Title: Sus scrofa Cholinephosphotransferase 1 (CHPT1) [A0A287B7T8]

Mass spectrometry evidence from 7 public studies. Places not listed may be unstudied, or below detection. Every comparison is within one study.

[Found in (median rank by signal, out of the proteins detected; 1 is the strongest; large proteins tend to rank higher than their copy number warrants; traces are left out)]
* liver | rank 1100 of 3700 (2 studies, 960 to 1300)
* pancreas | rank 2100 of 6500 (2 studies, 2000 to 2200)
* pituitary gland | rank 2400 of 6400 (1 study)
* pancreatic ductal organoids | rank 2900 of 8300 (1 study)
* stomach pylorus | rank 2100 of 3000 (1 study)